**Pnliprp1 (Inactive pancreatic lipase-related protein 1), Mus musculus**

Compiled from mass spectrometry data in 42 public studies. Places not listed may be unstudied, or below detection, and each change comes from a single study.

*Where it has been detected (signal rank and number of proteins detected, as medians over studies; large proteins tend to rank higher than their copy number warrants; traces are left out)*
pancreatic epithelial cells: rank 32 of 5400 (1 study)
pancreas: rank 23 of 1800 (6 studies, 13 to 45)
saliva: rank 390 of 2700 (1 study)
pancreatic islets: rank 780 of 5700 (6 studies, 180 to 3500)
intestine: rank 850 of 6000 (4 studies, 74 to 1700)
intestinal juice: rank 210 of 360 (1 study)
ascites: rank 460 of 1500 (2 studies, 380 to 540)
blood plasma: rank 470 of 1400 (3 studies, 270 to 860)
feces (microbial community with Mus musculus): rank 340 of 720 (2 studies, 200 to 480)
prostate: rank 960 of 3100 (2 studies, 630 to 1300)
spleen: rank 2500 of 6100 (5 studies, 1800 to 3400)
jejunum: rank 3100 of 7600 (2 studies, 650 to 5600)
stomach: rank 3100 of 7700 (3 studies, 150 to 4300)
hypothalamus: rank 4400 of 6300 (1 study)
kidney: rank 7200 of 11000 (1 study)

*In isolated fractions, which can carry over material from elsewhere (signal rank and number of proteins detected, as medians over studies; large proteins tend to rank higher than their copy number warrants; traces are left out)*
pancreas, soluble fraction: rank 4 of 4000 (1 study)
pancreas, peptide fraction (molecular weight cut-off filtrate): rank 86 of 510 (1 study)
pancreas, extracellular matrix-enriched fraction: rank 330 of 1200 (1 study)

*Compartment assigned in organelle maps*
cytoplasm (UniProt gives secreted): liver

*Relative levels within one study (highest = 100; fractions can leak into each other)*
liver 100, kidney 15, brain 13

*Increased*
amniotic fluid of mouse fetuses; day 15 vs day 13: 4.4x (n=3)
blood plasma of haptoglobin-knockout mice; 12 days after Trypanosoma brucei brucei infection vs before infection, in haptoglobin-knockout mice: quantified only in Hp-/-, infected (n=3)
tear fluid of C57BL/6 mice; female vs male, in young mice: 76x (n=9)
tear fluid of C57BL/6 mice; female vs male, in aged mice: 11x (n=9)

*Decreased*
prostate tissue of mice; hormone pellet (8 weeks) vs untreated: 7.8x (n=7)
tears of adult female mice; Pax6+/- mutant vs Pax6+/+ control, basal tears: 1.7x (n=5)

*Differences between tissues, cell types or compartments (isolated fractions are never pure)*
Mus musculus; liver vs brain: 7.7x higher (n=2)